## Escherichia coli zinT Metal-binding protein ZinT [P76344]

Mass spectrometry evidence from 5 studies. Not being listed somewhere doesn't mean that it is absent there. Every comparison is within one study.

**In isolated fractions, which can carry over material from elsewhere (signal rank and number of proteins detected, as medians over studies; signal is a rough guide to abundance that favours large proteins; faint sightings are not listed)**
* cultured cells, soluble fraction: rank 43 of 2100 (1 study)
* culture medium (Escherichia phage lambda with Escherichia coli): rank 140 of 1500 (1 study)

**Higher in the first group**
* cystobactamid-resistant mutant vs wild type, in Escherichia coli clinical isolate 2 cultured to early stationary phase: 2.7× (n=4)

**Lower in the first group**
* 0.95 mM glyphosate from start (chronic) vs vehicle control, in Escherichia coli K-12 MG1655 cultures in minimal medium: 3.2× (n=3)
* 0.5 mM IPTG vs no IPTG, phaB plasmid, in engineered E. coli strain MX203 cultures: 43× (n=3)